NFIB (Nuclear factor 1 B-type) in Homo sapiens [O00712] (entries 1 to 156 of 312)

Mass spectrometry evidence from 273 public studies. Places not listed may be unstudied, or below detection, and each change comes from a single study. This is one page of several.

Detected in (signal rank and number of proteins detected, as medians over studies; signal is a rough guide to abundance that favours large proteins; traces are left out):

  skin tumor  #270 of 6500 (1 study)
  cortical plate  #180 of 2600 (1 study)
  medulloblastoma tumor  #620 of 8300 (1 study)
  D283 Med cells  #710 of 9600 (1 study)
  medulloblastoma  #650 of 7700 (2 studies, 600 to 700)
  Merkel cell carcinoma xenograft tumor (Homo sapiens with Mus musculus)  #1000 of 11000 (1 study)
  Mast97 cells  #1100 of 8700 (1 study)
  frontal lobe  #700 of 3000 (1 study)
  ventricular zone  #660 of 2600 (1 study)
  MAST109 cells  #1300 of 8700 (1 study)
  KCNR cells  #1300 of 8700 (1 study)
  NIH:OVCAR-3 cells  #980 of 4900 (1 study)
  dermal microvascular endothelial cells  #1300 of 6500 (1 study)
  endothelial colony forming cells  #1600 of 8300 (1 study)
  SK-N-BE(2) cells  #1400 of 5600 (1 study)
  iPSC-derived cardioids  #1300 of 4600 (1 study)
  epidermis  #980 of 2600 (1 study)
  HD-MB03 cells  #1300 of 4300 (2 studies, 570 to 2000)
  CuFi-5 cells  #1300 of 3700 (1 study)
  dentate gyrus  #1500 of 4900 (1 study)
  SH-SY5Y cells  #1800 of 7500 (12 studies, middle half 1600 to 3400)
  breast tumor  #1400 of 4500 (2 studies, 1300 to 1600)
  liver endothelial cells  #2000 of 8400 (1 study)
  high-grade glioma  #1100 of 2300 (1 study)
  brain endothelial cells  #2100 of 8500 (1 study)
  SK-N-BE(2) cells (Homo sapiens with Human alphaherpesvirus 3)  #1700 of 5600 (1 study)
  stem cell-derived cardiomyocyte aggregates  #1400 of 4000 (1 study)
  22Rv1 cells  #1600 of 4900 (5 studies, 810 to 3900)
  aortic endothelial cells  #2100 of 8600 (1 study)
  OVCAR-3 cells  #2200 of 8700 (2 studies, 1800 to 2500)
  VCaP cells  #1900 of 6300 (2 studies, 1300 to 2500)
  myocardium  #1300 of 2800 (1 study)
  skeletal muscle  #1300 of 2800 (2 studies, 450 to 2100)
  WaGa cells (Homo sapiens with Merkel cell polyomavirus)  #1600 of 4200 (1 study)
  BEAS-2B cells  #1800 of 5200 (2 studies, 1300 to 2200)
  EA.hy926 cells  #2200 of 7900 (2 studies, 2200 to 2300)
  Flp-In T-REx 293 cells  #2300 of 8300 (1 study)
  valve interstitial cells  #2200 of 7600 (1 study)
  kidney endothelial cells  #2400 of 8500 (1 study)
  BE(2)-C cells  #2200 of 7400 (1 study)
  diffuse intrinsic pontine glioma cells  #1300 of 2600 (1 study)
  MKL-1 cells (Homo sapiens with Merkel cell polyomavirus)  #1600 of 3900 (1 study)
  cardiac endothelial cells  #2500 of 8400 (1 study)
  KURAMOCHI cells  #1900 of 5100 (1 study)
  OV231 cells  #2300 of 7200 (1 study)
  exocrine pancreas  #2300 of 6700 (1 study)
  kidney organoids  #1600 of 3400 (1 study)
  lung endothelial cells  #2600 of 8500 (1 study)
  double-positive cells  #2200 of 5800 (1 study)
  blood outgrowth endothelial cells  #2600 of 8300 (1 study)
  intracellular in epithelial cells (Pseudomonas aeruginosa with Homo sapiens)  #1900 of 4200 (1 study)
  PeTa cells  #1800 of 3700 (1 study)
  neurons  #2200 of 5800 (1 study)
  articular chondrocytes  #2500 of 7200 (1 study)
  astrocytes  #1500 of 2400 (1 study)
  neural progenitor cells  #2300 of 5700 (1 study)
  glioma stem cells  #2500 of 7000 (3 studies, 2000 to 3600)
  differentiated neurons  #1700 of 3200 (1 study)
  DAOY cells  #2600 of 7000 (1 study)
  breast  #2500 of 6600 (2 studies, 2300 to 2700)
  Flp-In 293 cells  #2700 of 7700 (1 study)
  left ventricle  #2500 of 6700 (2 studies, 1800 to 3300)
  brain microvascular endothelial cells  #2200 of 4900 (5 studies, 2100 to 4600)
  MCF-7 cells  #2500 of 6400 (4 studies, 1600 to 5100)
  thyroid gland  #2000 of 4100 (2 studies, 1600 to 2500)
  KM12 cells  #2600 of 6700 (1 study)
  patient-derived tumoroids  #2600 of 6600 (1 study)
  cortical organoids  #2200 of 4700 (2 studies, 2100 to 2300)
  aortic smooth muscle cells  #2300 of 5300 (1 study)
  glioblastoma primary cells  #1900 of 3200 (1 study)
  PEO1 cells  #2600 of 6300 (1 study)
  IMR-32 cells  #1900 of 3200 (1 study)
  fibroblastic foci  #1700 of 2700 (1 study)
  thoracic aorta  #2800 of 6800 (1 study)
  patient-derived glioblastoma cells  #2200 of 4100 (1 study)
  dermal lymphatic endothelial cells  #2300 of 4600 (1 study)
  NCI-H660 cells  #3300 of 9500 (1 study)
  glioblastoma cells  #2900 of 7200 (3 studies, 1700 to 5200)
  OECM-1 cells  #2800 of 6700 (1 study)
  pancreas  #2800 of 6300 (2 studies, 2100 to 3500)
  OVCAR-8 cells  #2800 of 6000 (1 study)
  SK-OV-3 cells  #2500 of 4900 (1 study)
  ES-2 cells  #2500 of 4800 (1 study)
  lung tumor  #3000 of 6800 (2 studies, 2400 to 3600)
  skin  #2400 of 4500 (4 studies, 580 to 3200)
  Purkinje cells  #2100 of 3400 (1 study)
  iPSC-derived retinal pigment epithelium  #3200 of 7600 (1 study)
  iPSC-derived astrocytes  #2900 of 6100 (2 studies, 2700 to 3100)
  Hs 578T cells  #2800 of 5600 (2 studies, 2000 to 3500)
  umbilical vein endothelial cells  #2800 of 5900 (3 studies, 860 to 3700)
  cerebral organoids  #3200 of 7700 (2 studies, 3200 to 3300)
  keratinocytes  #2500 of 4400 (2 studies, 1800 to 3200)
  MDA-MB-468 cells  #3500 of 8800 (2 studies, 3200 to 3700)
  olfactory mucosa  #2200 of 3300 (1 study)
  A-498 cells  #3300 of 7400 (1 study)
  PC-3 cells  #3400 of 7500 (5 studies, 3200 to 4800)
  U2OS cells  #3500 of 8000 (5 studies, 2600 to 4500)
  MDA-MB-231 cells  #2900 of 5200 (4 studies, 1500 to 5500)
  A375 cells  #3200 of 6500 (8 studies, middle half 3000 to 4200)
  prostate cancer cells  #4000 of 9600 (1 study)
  A375R cells  #3100 of 5600 (1 study)
  honeycomb cyst airway  #2500 of 3500 (1 study)
  liver  #3300 of 6100 (5 studies, 900 to 4500)
  aortic valve  #2600 of 3800 (1 study)
  UM-UC-3 cells  #3100 of 5200 (1 study)
  HUVEC  #4000 of 8500 (3 studies, 2100 to 4300)
  anterior lens capsule  #3200 of 5500 (1 study)
  LGG275 astrocytoma cells  #3200 of 5300 (1 study)
  HMC3 cells  #3900 of 8100 (2 studies, 2900 to 4900)
  nasal mucosa  #2800 of 4000 (1 study)
  SUM159PT cells  #3700 of 7200 (1 study)
  liver sinusoidal endothelial cells  #3600 of 6800 (1 study)
  HBEC3-KT cells  #3000 of 4600 (1 study)
  ovarian tumor  #4000 of 8100 (2 studies, 3200 to 4700)
  MCF10A cells  #3800 of 7200 (5 studies, 850 to 4500)
  ARPE-19 cells  #4100 of 8300 (1 study)
  LS180 cells  #4700 of 11000 (1 study)
  adrenal gland  #3800 of 6900 (2 studies, 3500 to 4000)
  lung  #4300 of 8800 (3 studies, 3700 to 5000)
  BT-549 cells  #4000 of 7500 (1 study)
  EGI-1 cells  #3500 of 5800 (1 study)
  KYSE-270 cells  #4200 of 8300 (1 study)
  SW1990 cells  #3900 of 7000 (1 study)
  PANC-1 cells  #4300 of 8400 (1 study)
  right atrium  #3400 of 5200 (2 studies, 3100 to 3600)
  KM12L4a cells  #3500 of 5600 (1 study)
  HT-29 cells  #4600 of 9400 (2 studies, 4500 to 4700)
  SW1463 cells  #4400 of 8600 (1 study)
  1321N1 cells  #4900 of 11000 (1 study)
  differentiated neural progenitor cells  #3700 of 5900 (1 study)
  melanoma  #4100 of 7300 (1 study)
  DKFZ-BT66 cells  #3600 of 5700 (1 study)
  colon organoids  #4200 of 7500 (1 study)
  HEK293 Flp-In cells  #4400 of 8400 (1 study)
  NCI-H2030 cells  #4300 of 7900 (1 study)
  Ishikawa cells  #4000 of 6800 (1 study)
  kidney tubules  #3500 of 5000 (1 study)
  synovial membrane  #4200 of 7000 (1 study)
  A549 cells  #4700 of 8600 (4 studies, 2600 to 6400)
  N/TERT-1 keratinocytes  #4200 of 6900 (1 study)
  HEK293T cells  #4400 of 7600 (4 studies, 3500 to 5600)
  prostate cancer organoids  #4300 of 7100 (1 study)
  HEK293 cells  #4500 of 7500 (12 studies, middle half 3800 to 5100)
  cholangiocytes  #4500 of 7500 (1 study)
  K029A cells  #4100 of 6300 (1 study)
  KM12SM cells  #4300 of 6700 (1 study)
  pancreatic islets  #4400 of 6900 (1 study)
  OV81.2 cells  #4500 of 7200 (1 study)
  iPSC-derived cardiomyocytes  #4100 of 6000 (1 study)
  hippocampal graft (Homo sapiens with Mus musculus)  #4600 of 7600 (1 study)
  midbrain organoids  #4300 of 6300 (1 study)
  pancreatic cancer cells  #4500 of 7000 (2 studies, 4000 to 5100)
  DLD-1 cells  #5100 of 8900 (3 studies, 3700 to 5500)
  HT-1080 cells  #4900 of 8200 (1 study)
  KM12C cells  #4500 of 6800 (1 study)
  cancer cell lines  #4600 of 7300 (1 study)